Title: ATL2 (Atlastin-2), Homo sapiens (entries 1 to 239 of 717)

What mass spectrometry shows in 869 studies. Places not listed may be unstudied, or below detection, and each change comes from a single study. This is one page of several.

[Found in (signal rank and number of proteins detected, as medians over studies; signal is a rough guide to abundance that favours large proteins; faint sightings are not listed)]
• SK-MEL-239 cells | no. 170 of 4700 (1 study)
• tumor pericytes | no. 500 of 5600 (1 study)
• 451Lu cells | no. 440 of 4000 (1 study)
• 1411H cells | no. 520 of 2100 (1 study)
• Flp-In T-REx 293 cells | no. 1100 of 8300 (1 study)
• organotypic epidermis | no. 1000 of 6700 (1 study)
• NCI-H1650 cells | no. 760 of 3300 (1 study)
• SaOS-2 cells | no. 1100 of 7000 (1 study)
• CHME3 cells | no. 890 of 3800 (1 study)
• A549 cells (Homo sapiens with Human adenovirus C serotype 5) | no. 1100 of 5600 (1 study)
• HLE-B3 cells | no. 1000 of 4600 (1 study)
• naive pluripotent stem cells | no. 980 of 4300 (1 study)
• NCI-H1568 cells | no. 1300 of 7200 (1 study)
• induced hepatocytes | no. 1300 of 5900 (1 study)
• neuroblastoma cells | no. 1000 of 3800 (1 study)
• low-grade serous ovarian cancer cells | no. 990 of 3400 (1 study)
• A549-hACE2 cells (Homo sapiens with Severe acute respiratory syndrome coronavirus 2) | no. 1400 of 6700 (1 study)
• OMM2.3 cells | no. 990 of 3300 (1 study)
• KYSE-270 cells | no. 1600 of 8300 (1 study)
• substantia nigra | no. 1300 of 5200 (1 study)
• SU.86.86 cells | no. 1600 of 7900 (1 study)
• RH36 cells | no. 1200 of 4300 (1 study)
• prostate cancer cells | no. 1500 of 7100 (3 studies, 890 to 3000)
• A549-hACE2 cells | no. 1500 of 6700 (1 study)
• thoracic aorta | no. 1500 of 6800 (1 study)
• GP2d cells | no. 1500 of 6200 (1 study)
• pelvis bone marrow | no. 1400 of 5500 (1 study)
• SK-N-BE(2) cells (Homo sapiens with Human alphaherpesvirus 3) | no. 1400 of 5600 (1 study)
• NCI-H23 cells | no. 1400 of 5400 (2 studies)
• adipocytes | no. 1200 of 3700 (2 studies, 900 to 1400)
• HaCaT cells (Homo sapiens with Human alphaherpesvirus 1) | no. 1500 of 5800 (1 study)
• articular chondrocytes | no. 1600 of 7200 (1 study)
• pluripotent stem cells | no. 1400 of 5600 (1 study)
• PEO1 cells | no. 1500 of 6300 (1 study)
• A673 cells | no. 1500 of 5900 (2 studies, 1200 to 1700)
• carotid artery | no. 900 of 2200 (1 study)
• cultured cancer cells | no. 1800 of 8300 (1 study)
• glioblastoma stem cells | no. 980 of 2500 (1 study)
• induced pluripotent stem cells | no. 1700 of 7200 (19 studies, middle half 1300 to 2000)
• NCI-H929 cells | no. 1800 of 8500 (1 study)
• NUGC-4 cells | no. 980 of 2300 (1 study)
• HepAD38 cells | no. 1400 of 4400 (1 study)
• urothelial cells (Homo sapiens with BK polyomavirus) | no. 1800 of 7500 (1 study)
• urothelial cells | no. 1800 of 7500 (1 study)
• 2-cell embryo | no. 1700 of 6100 (1 study)
• OV231 cells | no. 1800 of 7200 (1 study)
• VM-Cub-1 cells | no. 1000 of 2400 (1 study)
• LX-2 cells | no. 1800 of 7300 (2 studies, 1600 to 2000)
• A2780 cells | no. 1900 of 7300 (3 studies, 1700 to 3300)
• muscle-tendon tissue | no. 1200 of 3000 (1 study)
• blood | no. 1300 of 3400 (1 study)
• lymphoma cell lines | no. 2100 of 9100 (1 study)
• HPAC cells | no. 1700 of 6100 (1 study)
• WM-266-4 cells | no. 1100 of 2500 (1 study)
• embryoid bodies | no. 1900 of 7200 (1 study)
• HaCaT cells | no. 1900 of 7100 (4 studies, 1500 to 2900)
• skin organoid epidermis | no. 1900 of 7100 (1 study)
• LS1034 cells | no. 2000 of 7900 (1 study)
• U1 cells (Homo sapiens with Human immunodeficiency virus 1) | no. 1800 of 6400 (1 study)
• liver spheroids | no. 1700 of 5900 (1 study)
• jejunal enterocytes | no. 1800 of 6200 (1 study)
• embryonic stem cells | no. 1900 of 7100 (6 studies, 1200 to 3000)
• A549 cells (Homo sapiens with Simian adenovirus Y25 with Severe acute respiratory syndrome coronavirus 2) | no. 1800 of 6400 (1 study)
• temporal cortex | no. 1600 of 4800 (2 studies, 1300 to 1800)
• BT-20 cells | no. 1800 of 6000 (2 studies, 1200 to 2300)
• BxPC-3 cells | no. 1300 of 3400 (2 studies)
• C3A cells | no. 1400 of 3400 (1 study)
• CaOV3 cells | no. 1600 of 5000 (1 study)
• 293T cells | no. 2000 of 7600 (1 study)
• NALM-6 cells | no. 2100 of 8100 (1 study)
• N/TERT-1 keratinocytes | no. 1900 of 6900 (1 study)
• PSN1 cells | no. 2200 of 8900 (1 study)
• RMG-1 cells | no. 1200 of 2500 (1 study)
• SK-N-BE(2) cells | no. 1900 of 6600 (2 studies, 1400 to 2400)
• iPSC-derived cardiac cells | no. 1900 of 6800 (1 study)
• Huh7 cells (Homo sapiens with Dengue virus) | no. 1000 of 1800 (1 study)
• Huh7 cells (Homo sapiens with Severe acute respiratory syndrome coronavirus 2) | no. 1800 of 5900 (2 studies, 1600 to 2100)
• BT12 cells | no. 1100 of 2400 (1 study)
• intestinal epithelial cell monolayers | no. 1800 of 5500 (1 study)
• SK-MEL-28 cells | no. 2000 of 7000 (2 studies, 1800 to 2200)
• Mono-Mac-6 cells | no. 1800 of 6000 (1 study)
• vertebra bone marrow | no. 1700 of 5400 (1 study)
• breast cell lines | no. 1200 of 2300 (1 study)
• skeletal muscle fibers | no. 1200 of 2400 (1 study)
• PLB-985 cells | no. 1800 of 5900 (1 study)
• PL-21 cells | no. 1800 of 5700 (1 study)
• NUGC cells | no. 1100 of 2200 (1 study)
• LN-229 cells | no. 1300 of 2900 (1 study)
• 293T cells (Homo sapiens with Severe acute respiratory syndrome coronavirus 2) | no. 2100 of 7600 (1 study)
• HSMM-C3 cells | no. 1600 of 4100 (1 study)
• fibroblasts (Homo sapiens with human cytomegalovirus) | no. 2000 of 6600 (1 study)
• iPSC-derived endothelial cells | no. 2000 of 6700 (1 study)
• LUHMES cells | no. 1700 of 4700 (2 studies, 1100 to 2200)
• A431 cells | no. 2200 of 7900 (3 studies, 2100 to 3900)
• MM6 cells | no. 1900 of 5900 (1 study)
• gastric cancer cell lines | no. 2100 of 7500 (1 study)
• enteroids | no. 2000 of 6300 (1 study)
• Huh7 cells (Homo sapiens with MERS coronavirus) | no. 2100 of 6900 (1 study)
• NT2 cells | no. 1900 of 6100 (2 studies, 1400 to 2500)
• HepG2 cells | no. 2000 of 6200 (19 studies, middle half 1500 to 2200)
• RKO cells | no. 1900 of 5900 (7 studies, 1700 to 3400)
• MEL202 R625G-DEG cells | no. 2200 of 7900 (1 study)
• iPSC-derived cardioids | no. 1700 of 4600 (1 study)
• OVCAR-8 cells | no. 2000 of 6000 (1 study)
• Huh7 cells | no. 2100 of 7200 (11 studies, middle half 1400 to 2500)
• U2OS cells | no. 1800 of 5000 (19 studies, middle half 1600 to 2300)
• HK-2 cells (Homo sapiens with Severe acute respiratory syndrome coronavirus 2) | no. 1700 of 4300 (1 study)
• HMC3 cells | no. 2300 of 8100 (2 studies, 1900 to 2700)
• SKOV3-IP1 cells | no. 2000 of 6300 (1 study)
• MelJuSo cells | no. 1800 of 5000 (2 studies)
• colon submucosa/wall | no. 1400 of 3000 (1 study)
• SW1463 cells | no. 2400 of 8600 (1 study)
• pheochromocytoma cells | no. 1600 of 3600 (1 study)
• KG-1 cells | no. 2000 of 6000 (1 study)
• iPSC-derived neurons | no. 2200 of 6800 (6 studies, 1400 to 3900)
• LM2 cells | no. 2200 of 7400 (1 study)
• Panc-1 cells | no. 2100 of 6600 (5 studies, 2000 to 3100)
• stem cell-derived cerebral organoids | no. 2000 of 5600 (1 study)
• jejunal mucosa | no. 2100 of 6400 (1 study)
• metastatic pancreatic ductal adenocarcinoma tumor | no. 2200 of 7000 (1 study)
• Purkinje cells | no. 1500 of 3400 (1 study)
• SET-2 cells | no. 2100 of 5900 (1 study)
• U937 cells | no. 2100 of 6100 (4 studies, 1800 to 3300)
• KCNR cells | no. 2500 of 8700 (1 study)
• TT cells | no. 2400 of 8100 (1 study)
• HCCLM3 cells | no. 2100 of 5800 (1 study)
• ML-2 cells | no. 2100 of 5800 (1 study)
• osteosarcoma cells | no. 2300 of 7100 (1 study)
• RD cells | no. 2400 of 7700 (2 studies, 2100 to 2700)
• SIG-M5 cells | no. 2100 of 5800 (1 study)
• granulosa cells | no. 1700 of 4000 (4 studies, 1200 to 2500)
• OCI-Ly1 cells | no. 2400 of 7900 (1 study)
• ERα-CALUX cells | no. 1900 of 4700 (1 study)
• HBLAK cells | no. 1300 of 2400 (1 study)
• NIH:OVCAR-3 cells | no. 1900 of 4900 (1 study)
• trophectoderm-like cells | no. 2500 of 8600 (1 study)
• MDA-MB-468 cells | no. 2000 of 5400 (4 studies, 1600 to 2800)
• HepaRG cells | no. 1400 of 2400 (1 study)
• HAP1 cells | no. 2300 of 7100 (10 studies, middle half 1900 to 3000)
• Huh7 cells (Homo sapiens with Zika virus) | no. 1200 of 1800 (1 study)
• A549 cells | no. 2200 of 6500 (24 studies, middle half 1900 to 2900)
• Ishikawa cells | no. 2000 of 5400 (2 studies, 1700 to 2300)
• A549-ACE2 cells (Homo sapiens with Severe acute respiratory syndrome-related coronavirus) | no. 2100 of 5700 (1 study)
• white matter | no. 2000 of 5200 (2 studies, 1600 to 2400)
• SNU-C5 cells (Homo sapiens with Escherichia coli) | no. 2600 of 9100 (1 study)
• NT2-D1 cells | no. 1900 of 4800 (1 study)
• OCI-AML5 cells | no. 2100 of 5900 (1 study)
• iPSC-derived cardiomyocytes | no. 2200 of 6300 (4 studies, 2000 to 3400)
• fibroblasts (Homo sapiens with Human betaherpesvirus 5) | no. 2300 of 6900 (1 study)
• skull bone marrow | no. 1800 of 4300 (1 study)
• Calu-3 cells | no. 2400 of 7400 (2 studies, 2100 to 2600)
• induced neurons | no. 2300 of 6700 (4 studies, 1600 to 3700)
• U-87 MG cells | no. 2500 of 7900 (2 studies, 1600 to 3400)
• cholangiocytes | no. 2400 of 7500 (1 study)
• HBEC3-KT cells | no. 1900 of 4600 (1 study)
• hepatocyte spheroids | no. 1700 of 3700 (1 study)
• CD8+ T cells | no. 1500 of 2900 (1 study)
• OE33 cells | no. 1900 of 4600 (2 studies, 1400 to 2400)
• A549 cells (Homo sapiens with Influenza A virus) | no. 2400 of 7100 (4 studies, 1900 to 2600)
• BT40 cells | no. 1900 of 4600 (1 study)
• sputum | no. 1400 of 2600 (1 study)
• Panc 10.05 cells | no. 2100 of 5500 (1 study)
• RS4;11 cells | no. 2200 of 5800 (1 study)
• soleus muscle | no. 1900 of 4700 (2 studies, 1200 to 2700)
• A549-ACE2 cells (Homo sapiens with Severe acute respiratory syndrome coronavirus 2) | no. 2100 of 5700 (3 studies, 1500 to 2300)
• HT-1080 cells | no. 2600 of 8200 (3 studies, 2500 to 2700)
• head and neck squamous cell carcinoma tumor | no. 2700 of 9200 (1 study)
• HL-60 cells | no. 2200 of 5800 (2 studies, 1700 to 2700)
• temporal lobe | no. 1800 of 3800 (1 study)
• SNU-C5 cells | no. 2600 of 8000 (1 study)
• ME-1 cells | no. 2200 of 5800 (1 study)
• OV81.2 cells | no. 2400 of 7200 (1 study)
• MAST109 cells | no. 2700 of 8700 (1 study)
• iPSC-derived astrocytes (Homo sapiens with JC polyomavirus) | no. 2500 of 7600 (1 study)
• skull | no. 1700 of 3300 (1 study)
• SH-SY5Y cells | no. 2500 of 7500 (12 studies, middle half 2100 to 2800)
• Calu-3 cells (Homo sapiens with Severe acute respiratory syndrome coronavirus 2) | no. 2500 of 7400 (4 studies, 1800 to 2600)
• A549 cells (Homo sapiens with Influenza B virus) | no. 2100 of 5300 (1 study)
• meninges | no. 1600 of 3100 (1 study)
• Huh7 cells (Homo sapiens with Poliovirus) | no. 1200 of 1800 (1 study)
• transplanted colon organoids | no. 2000 of 4700 (1 study)
• cortical organoids | no. 2000 of 4900 (3 studies, 1100 to 2900)
• SKM-1 cells | no. 2200 of 6000 (1 study)
• entorhinal cortex | no. 2000 of 4800 (1 study)
• H1299 cells | no. 2500 of 7500 (2 studies, 1400 to 3600)
• HEK293 cells | no. 2400 of 6700 (38 studies, middle half 1800 to 2900)
• BE(2)-C cells | no. 2200 of 5400 (2 studies, 1900 to 2400)
• MCF-7 cells | no. 2300 of 6400 (21 studies, middle half 2100 to 2900)
• right atrium | no. 2100 of 5200 (2 studies, 1800 to 2500)
• A549-ACE2 cells | no. 2200 of 5700 (3 studies, 1600 to 2400)
• CD4+ CAR-T cells | no. 2100 of 5100 (1 study)
• EOL-1 cells | no. 2200 of 5900 (1 study)
• OVCAR-3 cells | no. 2700 of 8700 (2 studies, 1700 to 3800)
• MIA PaCa-2 cells | no. 2300 of 6100 (8 studies, middle half 2100 to 2800)
• type 2 skeletal muscle fibers | no. 1300 of 1900 (1 study)
• T-REx-293 cells | no. 2500 of 7100 (2 studies, 2300 to 2700)
• pancreatic tumor | no. 2700 of 8200 (2 studies, 2400 to 3000)
• colorectal cancer organoids | no. 2400 of 6300 (2 studies, 850 to 3900)
• SF188 cells | no. 1600 of 2800 (1 study)
• hESC-derived organoids | no. 2500 of 7200 (1 study)
• K029A cells | no. 2400 of 6600 (1 study)
• iPSC-derived myoblasts | no. 2300 of 5700 (1 study)
• iPSC-derived neural cells | no. 2700 of 8300 (1 study)
• type 1 skeletal muscle fibers | no. 1300 of 1900 (1 study)
• HEL92.1.7 cells | no. 2300 of 5800 (1 study)
• H441 cells | no. 2600 of 7600 (3 studies, 1100 to 3200)
• IGROV1 cells | no. 2200 of 5200 (1 study)
• heart left ventricle | no. 2500 of 6800 (2 studies, 2200 to 2700)
• bronchial epithelial cells | no. 2000 of 4600 (2 studies, 1700 to 2400)
• pelvis | no. 2200 of 5400 (1 study)
• glioma stem cells | no. 2500 of 7000 (3 studies, 2200 to 4100)
• neural progenitor cells | no. 2600 of 7500 (2 studies, 2200 to 3000)
• NCI-H2030 cells | no. 2300 of 5600 (2 studies, 1600 to 2900)
• SD-1 cells | no. 2300 of 5700 (1 study)
• HMy2.C1R cells | no. 2600 of 7700 (1 study)
• DAOY cells | no. 2300 of 5900 (2 studies, 2200 to 2400)
• PC-3 cells | no. 2500 of 6600 (8 studies, middle half 2300 to 2700)
• Ewing sarcoma xenograft tumors (Homo sapiens with Mus musculus) | no. 2300 of 5600 (1 study)
• keratinocytes | no. 1900 of 4000 (5 studies, 1400 to 2800)
• neural stem cell spheroids | no. 1600 of 2600 (1 study)
• bronchial epithelial cells (Homo sapiens with Severe acute respiratory syndrome-related coronavirus) | no. 2200 of 5400 (1 study)
• skeletal muscle | no. 1700 of 3000 (9 studies, middle half 1400 to 2000)
• cerebral organoids | no. 2400 of 6500 (4 studies, 1900 to 3500)
• iPSC-derived cardiomyocyte differentiation culture | no. 2000 of 4400 (1 study)
• adrenal gland | no. 2100 of 4900 (2 studies, 1400 to 2800)
• cardiac fibroblasts | no. 1900 of 3900 (1 study)
• iPS cells | no. 1900 of 3800 (4 studies, 1700 to 2600)
• cultured breast cell line | no. 2500 of 6900 (1 study)
• TEX cells | no. 2500 of 6800 (1 study)
• frontal cortex | no. 1900 of 3700 (1 study)
• MDA-MB-435 cells | no. 1400 of 2000 (1 study)
• appendix | no. 1400 of 2000 (1 study)
• intestinal organoid monolayers (Homo sapiens with microbial community) | no. 2400 of 6300 (1 study)
• thyroid gland | no. 1900 of 4000 (1 study)
• 92-1 cells | no. 1700 of 2900 (1 study)
• KG-1a cells | no. 2400 of 6000 (1 study)
• primary hepatocytes | no. 2300 of 5400 (2 studies, 2000 to 2600)
• AsPC-1 cells | no. 2300 of 5300 (2 studies, 1900 to 2600)
• MNT-1 cells | no. 2400 of 5800 (2 studies, 1700 to 3000)